**Protein content of human SW620 colorectal cancer cells given control siRNA [1-319 of 2553]**

SW620 is a human colorectal adenocarcinoma cell line derived from a lymph node metastasis. These cells were transfected with a non-targeting scrambled siRNA and left untreated, and whole-cell proteins were measured by label-free mass spectrometry. They form the baseline for experiments combining knockdown of O-GlcNAc transferase (OGT) with the platinum drug oxaliplatin.

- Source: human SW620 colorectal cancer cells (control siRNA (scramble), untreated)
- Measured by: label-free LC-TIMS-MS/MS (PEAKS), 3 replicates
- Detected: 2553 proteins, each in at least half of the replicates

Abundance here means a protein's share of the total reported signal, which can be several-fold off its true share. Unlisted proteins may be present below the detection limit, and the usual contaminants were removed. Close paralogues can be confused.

| rank | gene | abundance (%) |
| --- | --- | --- |
| 1 | GAPDH | 3.7 |
| 2 | HSPD1 | 2.4 |
| 3 | PKM | 1.8 |
| 4 | EEF1A1 | 1.6 |
| 5 | ENO1 | 1.4 |
| 6 | H4C1 | 1.4 |
| 7 | PPIA | 1.3 |
| 8 | ACTG1 | 1.1 |
| 9 | HSPA8 | 0.99 |
| 10 | EEF2 | 0.96 |
| 11 | VIM | 0.96 |
| 12 | HNRNPA2B1 | 0.88 |
| 13 | MDH2 | 0.86 |
| 14 | ACTB | 0.84 |
| 15 | NCL | 0.83 |
| 16 | MYH9 | 0.78 |
| 17 | PFN1 | 0.76 |
| 18 | PGK1 | 0.72 |
| 19 | YWHAE | 0.69 |
| 20 | HNRNPK | 0.68 |
| 21 | HSP90AB1 | 0.67 |
| 22 | FLNA | 0.66 |
| 23 | TPI1 | 0.64 |
| 24 | HNRNPA1 | 0.59 |
| 25 | ATP5F1B | 0.58 |
| 26 | GSTP1 | 0.56 |
| 27 | UBA1 | 0.54 |
| 28 | ANXA2 | 0.54 |
| 29 | HSP90AA1 | 0.52 |
| 30 | PTBP1 | 0.5 |
| 31 | PRDX1 | 0.5 |
| 32 | TMSB4X | 0.49 |
| 33 | FASN | 0.48 |
| 34 | LMNA | 0.47 |
| 35 | RPS27A | 0.47 |
| 36 | CCT2 | 0.46 |
| 37 | ALDOA | 0.46 |
| 38 | HSPA5 | 0.45 |
| 39 | RPSA | 0.45 |
| 40 | CFL1 | 0.44 |
| 41 | HSPA9 | 0.43 |
| 42 | TUBB | 0.43 |
| 43 | PTMA | 0.43 |
| 44 | NPM1 | 0.42 |
| 45 | LGALS1 | 0.4 |
| 46 | ACTN4 | 0.38 |
| 47 | RPLP2 | 0.38 |
| 48 | LDHA | 0.36 |
| 49 | LRPPRC | 0.35 |
| 50 | GOT2 | 0.34 |
| 51 | PLEC | 0.34 |
| 52 | VCP | 0.33 |
| 53 | CCT7 | 0.33 |
| 54 | RPL4 | 0.32 |
| 55 | DHX9 | 0.32 |
| 56 | LDHB | 0.31 |
| 57 | HNRNPF | 0.31 |
| 58 | PHB1 | 0.31 |
| 59 | PDIA3 | 0.3 |
| 60 | MATR3 | 0.3 |
| 61 | RPS12 | 0.3 |
| 62 | ATP5F1A | 0.3 |
| 63 | HNRNPU | 0.29 |
| 64 | DDX21 | 0.28 |
| 65 | HSP90B1 | 0.28 |
| 66 | KARS1 | 0.28 |
| 67 | RPS7 | 0.28 |
| 68 | RAN | 0.27 |
| 69 | HNRNPL | 0.27 |
| 70 | EEF1G | 0.27 |
| 71 | GANAB | 0.27 |
| 72 | CCT6A | 0.27 |
| 73 | P4HB | 0.27 |
| 74 | CLTC | 0.26 |
| 75 | TRIM28 | 0.26 |
| 76 | VDAC1 | 0.26 |
| 77 | RPLP0 | 0.26 |
| 78 | XRCC5 | 0.25 |
| 79 | RACK1 | 0.25 |
| 80 | TCP1 | 0.25 |
| 81 | CCT5 | 0.25 |
| 82 | HSPE1 | 0.24 |
| 83 | PRDX2 | 0.23 |
| 84 | VDAC2 | 0.23 |
| 85 | HNRNPM | 0.23 |
| 86 | PA2G4 | 0.23 |
| 87 | RPS3A | 0.23 |
| 88 | HSD17B10 | 0.23 |
| 89 | PCBP2 | 0.23 |
| 90 | PCBP1 | 0.23 |
| 91 | XRCC6 | 0.22 |
| 92 | TKT | 0.22 |
| 93 | SHMT2 | 0.22 |
| 94 | RPS5 | 0.21 |
| 95 | CALR | 0.21 |
| 96 | RPS3 | 0.21 |
| 97 | HMGB1 | 0.21 |
| 98 | CCT4 | 0.21 |
| 99 | CCT8 | 0.2 |
| 100 | RPS10 | 0.2 |
| 101 | CCT3 | 0.2 |
| 102 | PHB2 | 0.2 |
| 103 | DDX5 | 0.19 |
| 104 | RPLP1 | 0.19 |
| 105 | ERH | 0.19 |
| 106 | SFPQ | 0.19 |
| 107 | SLC3A2 | 0.19 |
| 108 | PABPC1 | 0.18 |
| 109 | RPS4X | 0.18 |
| 110 | H2BC4 | 0.18 |
| 111 | STIP1 | 0.18 |
| 112 | AHCY | 0.18 |
| 113 | NME2 | 0.18 |
| 114 | EIF4A1 | 0.18 |
| 115 | EIF5A | 0.17 |
| 116 | IPO5 | 0.17 |
| 117 | ACAT1 | 0.17 |
| 118 | YWHAZ | 0.17 |
| 119 | RPS8 | 0.17 |
| 120 | RPL5 | 0.17 |
| 121 | DYNC1H1 | 0.16 |
| 122 | RPS26 | 0.16 |
| 123 | IMPDH2 | 0.16 |
| 124 | OAT | 0.16 |
| 125 | PRPF19 | 0.16 |
| 126 | SNRNP200 | 0.15 |
| 127 | PPIB | 0.15 |
| 128 | ACTN1 | 0.15 |
| 129 | PARK7 | 0.15 |
| 130 | HADHA | 0.15 |
| 131 | SPTAN1 | 0.14 |
| 132 | PAICS | 0.14 |
| 133 | H2AC11 | 0.14 |
| 134 | TMSB10 | 0.14 |
| 135 | STMN1 | 0.14 |
| 136 | KPNB1 | 0.14 |
| 137 | LMNB1 | 0.14 |
| 138 | RPS21 | 0.14 |
| 139 | YBX1 | 0.14 |
| 140 | TAGLN2 | 0.14 |
| 141 | PRPF8 | 0.14 |
| 142 | PCNA | 0.14 |
| 143 | TLN1 | 0.14 |
| 144 | NONO | 0.14 |
| 145 | MYL6 | 0.14 |
| 146 | RPL3 | 0.14 |
| 147 | SND1 | 0.13 |
| 148 | GPI | 0.13 |
| 149 | STOML2 | 0.13 |
| 150 | SSB | 0.13 |
| 151 | PRDX3 | 0.13 |
| 152 | RPS13 | 0.13 |
| 153 | ATIC | 0.13 |
| 154 | SF3B3 | 0.13 |
| 155 | TUFM | 0.13 |
| 156 | ECHS1 | 0.13 |
| 157 | CLIC1 | 0.13 |
| 158 | SNRPD3 | 0.13 |
| 159 | CANX | 0.13 |
| 160 | CTNNB1 | 0.13 |
| 161 | ILF2 | 0.13 |
| 162 | EIF6 | 0.13 |
| 163 | TMPO | 0.13 |
| 164 | MCM7 | 0.13 |
| 165 | RPN1 | 0.12 |
| 166 | CSE1L | 0.12 |
| 167 | HSPA4 | 0.12 |
| 168 | SLC1A5 | 0.12 |
| 169 | GART | 0.12 |
| 170 | ACTR3 | 0.12 |
| 171 | RPL7A | 0.12 |
| 172 | GDI2 | 0.12 |
| 173 | DSP | 0.12 |
| 174 | PUF60 | 0.12 |
| 175 | RPL7 | 0.12 |
| 176 | ETFA | 0.12 |
| 177 | PRKDC | 0.11 |
| 178 | ALDH18A1 | 0.11 |
| 179 | RPS15A | 0.11 |
| 180 | DHX15 | 0.11 |
| 181 | MSN | 0.11 |
| 182 | RPL6 | 0.11 |
| 183 | VIL1 | 0.11 |
| 184 | SYNCRIP | 0.11 |
| 185 | RPL18 | 0.11 |
| 186 | TRAP1 | 0.11 |
| 187 | PDIA6 | 0.1 |
| 188 | AARS1 | 0.1 |
| 189 | TXN | 0.1 |
| 190 | ILF3 | 0.1 |
| 191 | MTHFD1 | 0.1 |
| 192 | PDIA4 | 0.1 |
| 193 | KPNA2 | 0.1 |
| 194 | DDX3X | 0.1 |
| 195 | RPL9 | 0.1 |
| 196 | EFTUD2 | 0.1 |
| 197 | EEF1D | 0.1 |
| 198 | RPL12 | 0.1 |
| 199 | HNRNPA3 | 0.1 |
| 200 | FBL | 0.099 |
| 201 | DPYSL2 | 0.098 |
| 202 | RPN2 | 0.098 |
| 203 | RPL21 | 0.097 |
| 204 | PARP1 | 0.097 |
| 205 | MCM4 | 0.097 |
| 206 | RUVBL1 | 0.097 |
| 207 | HSPH1 | 0.096 |
| 208 | RPL15 | 0.095 |
| 209 | HNRNPH1 | 0.095 |
| 210 | SSBP1 | 0.095 |
| 211 | AK2 | 0.093 |
| 212 | BTF3 | 0.092 |
| 213 | GLUD1 | 0.092 |
| 214 | RPL10A | 0.092 |
| 215 | G6PD | 0.091 |
| 216 | HSD17B12 | 0.091 |
| 217 | RPS18 | 0.09 |
| 218 | EZR | 0.09 |
| 219 | MACROH2A1 | 0.09 |
| 220 | IMMT | 0.09 |
| 221 | CTSD | 0.089 |
| 222 | VDAC3 | 0.088 |
| 223 | SF3B1 | 0.087 |
| 224 | RPS16 | 0.087 |
| 225 | PRDX4 | 0.087 |
| 226 | SERBP1 | 0.087 |
| 227 | VCL | 0.086 |
| 228 | MAPRE1 | 0.086 |
| 229 | EIF3M | 0.086 |
| 230 | HNRNPR | 0.085 |
| 231 | MCM3 | 0.085 |
| 232 | ACIN1 | 0.085 |
| 233 | RPS2 | 0.085 |
| 234 | MIF | 0.084 |
| 235 | LGALS3BP | 0.084 |
| 236 | S100A11 | 0.084 |
| 237 | XPO1 | 0.084 |
| 238 | EIF2S3 | 0.084 |
| 239 | PGAM1 | 0.083 |
| 240 | HYOU1 | 0.083 |
| 241 | YWHAG | 0.082 |
| 242 | RPS11 | 0.082 |
| 243 | RCC2 | 0.082 |
| 244 | NPM3 | 0.081 |
| 245 | ATP1A1 | 0.081 |
| 246 | SSRP1 | 0.081 |
| 247 | RPS15 | 0.08 |
| 248 | HSPB1 | 0.08 |
| 249 | RPL23 | 0.08 |
| 250 | DARS1 | 0.08 |
| 251 | FKBP4 | 0.079 |
| 252 | RBM3 | 0.079 |
| 253 | ESYT1 | 0.078 |
| 254 | CYCS | 0.078 |
| 255 | PPP2R1A | 0.078 |
| 256 | IQGAP1 | 0.077 |
| 257 | YWHAQ | 0.077 |
| 258 | FUS | 0.077 |
| 259 | ALDH2 | 0.077 |
| 260 | KHSRP | 0.077 |
| 261 | TFRC | 0.076 |
| 262 | GARS1 | 0.076 |
| 263 | TOMM70 | 0.076 |
| 264 | MTCH2 | 0.076 |
| 265 | CALM1 | 0.076 |
| 266 | AIFM1 | 0.076 |
| 267 | FH | 0.075 |
| 268 | NAP1L1 | 0.075 |
| 269 | G3BP1 | 0.074 |
| 270 | OLA1 | 0.074 |
| 271 | APEX1 | 0.073 |
| 272 | RPL32 | 0.073 |
| 273 | CAND1 | 0.073 |
| 274 | RPS24 | 0.072 |
| 275 | PRDX6 | 0.072 |
| 276 | LAP3 | 0.072 |
| 277 | STRAP | 0.071 |
| 278 | ETFB | 0.071 |
| 279 | RPS19 | 0.071 |
| 280 | C1QBP | 0.07 |
| 281 | HNRNPD | 0.07 |
| 282 | DLD | 0.07 |
| 283 | IDH2 | 0.07 |
| 284 | S100A4 | 0.069 |
| 285 | FLNB | 0.069 |
| 286 | RPS17 | 0.069 |
| 287 | ACADVL | 0.069 |
| 288 | RPL38 | 0.069 |
| 289 | PSAT1 | 0.069 |
| 290 | RPL30 | 0.069 |
| 291 | RUVBL2 | 0.069 |
| 292 | RRBP1 | 0.069 |
| 293 | TXNDC5 | 0.067 |
| 294 | EPRS1 | 0.067 |
| 295 | SDHA | 0.067 |
| 296 | DDB1 | 0.067 |
| 297 | TARS1 | 0.067 |
| 298 | NAP1L4 | 0.065 |
| 299 | RSL1D1 | 0.065 |
| 300 | TRA2B | 0.064 |
| 301 | SF3B2 | 0.064 |
| 302 | MDH1 | 0.063 |
| 303 | SPTBN1 | 0.063 |
| 304 | CS | 0.063 |
| 305 | U2AF2 | 0.063 |
| 306 | EIF3B | 0.062 |
| 307 | DNAJA1 | 0.062 |
| 308 | TOMM22 | 0.062 |
| 309 | HNRNPUL2 | 0.062 |
| 310 | PRDX5 | 0.062 |
| 311 | INF2 | 0.062 |
| 312 | LGALS3 | 0.061 |
| 313 | RANBP1 | 0.061 |
| 314 | SLC25A13 | 0.061 |
| 315 | DDX39B | 0.061 |
| 316 | SUPT16H | 0.061 |
| 317 | SERPINH1 | 0.061 |
| 318 | MCCC2 | 0.06 |
| 319 | SNRPE | 0.06 |

The most abundant proteins are glycolytic enzymes (GAPDH, PKM, ENO1, PGK1, TPI1), translation elongation factors, chaperones (HSPD1, HSPA8, HSP90AB1) and cytoskeletal proteins, as expected for a proliferating cell lysate. Vimentin ranks high, which fits the mesenchymal-like character often reported for this metastatic line.